**TransThyretin-Related family domain (ttr-51), Caenorhabditis elegans [O62289]**

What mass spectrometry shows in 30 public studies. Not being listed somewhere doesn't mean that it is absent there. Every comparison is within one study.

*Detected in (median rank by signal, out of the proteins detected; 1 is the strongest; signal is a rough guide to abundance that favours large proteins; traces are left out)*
whole worm [#160 of 1400 (1 study)]
whole body [#590 of 3300 (8 studies, middle half 450 to 820)]
whole organism [#650 of 3800 (7 studies, 42 to 1400)]
adult worm [#580 of 2100 (1 study)]
whole animal [#870 of 4300 (5 studies, 100 to 2100)]
dauer larva [#930 of 3100 (1 study)]
young adult [#1600 of 4900 (3 studies, 560 to 1700)]
intestine [#1200 of 2100 (1 study)]
gonad [#1400 of 2500 (1 study)]
embryo [#1300 of 1900 (1 study)]
larva [#1800 of 3300 (1 study)]

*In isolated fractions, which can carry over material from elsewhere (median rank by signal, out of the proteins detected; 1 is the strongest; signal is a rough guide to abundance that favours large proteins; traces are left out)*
whole-animal lysate, soluble fraction [#150 of 4000 (1 study)]

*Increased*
adult day 10 vs adult day 1 [single whole adult Caenorhabditis elegans worms]: 29× (n=10)
adult day 5 vs adult day 1 [single whole adult Caenorhabditis elegans worms]: 8.4× (n=11)
adult day 10 vs adult day 5 [single whole adult Caenorhabditis elegans worms]: 3.3× (n=10)
UV-B (60 mJ/cm2, 6 h) vs mock treatment [whole L1 larvae of Caenorhabditis elegans (wild type N2)]: 1.9× (n=5)
UV-B (60 mJ/cm2, 6 h) vs mock treatment [whole L1 larvae of Caenorhabditis elegans lin-52(n771) mutants]: 1.8× (n=5)
day 6 vs day 0, wild type [insoluble protein aggregates from Caenorhabditis elegans]: 2.5× (n=3)
day 5 vs day 1 of adulthood, wild type [whole adult C. elegans worms]: 2.6× (n=4)
day 15 vs day 1 of adulthood, wild type [whole adult C. elegans worms]: 7.4× (n=4)
daf-2(e1370) vs wild type, both at day 15 of adulthood [whole adult C. elegans worms]: 1.9× (n=4)
adult day 12 vs adult day 2, both control RNAi [whole adult Caenorhabditis elegans worms fed E. coli HT115]: 19× (n=5)
metformin (100 mM) vs untreated, in wild-type worms [whole wild-type Caenorhabditis elegans worms grown on E. coli]: 1.6× (n=3)
cisplatin (300 ug/ml, 6 h) vs untreated [1-day-old adult Caenorhabditis elegans wild-type worms]: 1.5× (n=4)

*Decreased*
mobility class C vs mobility class A [single whole aged Caenorhabditis elegans worms]: 2.7× (n=10)
mobility class C vs mobility class B [single whole aged Caenorhabditis elegans worms]: 2.8× (n=10)
L3 larvae (exiting dauer) vs dauer larvae [whole daf-2(e1370) mutant Caenorhabditis elegans larvae]: 5.7× (n=3)